**yrdC Uncharacterized isochorismatase family protein YrdC in Bacillus subtilis**

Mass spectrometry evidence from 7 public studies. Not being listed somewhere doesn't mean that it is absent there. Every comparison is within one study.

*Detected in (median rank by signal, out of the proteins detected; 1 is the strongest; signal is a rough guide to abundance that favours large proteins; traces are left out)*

• pellicle biofilm — no. 870 of 2500 (1 study)
• cultured cells — no. 790 of 1700 (6 studies, 560 to 1100)

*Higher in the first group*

• 3% ethanol (60 min) vs untreated, in Bacillus subtilis PY79 wild-type cells: 2.1× (n=3)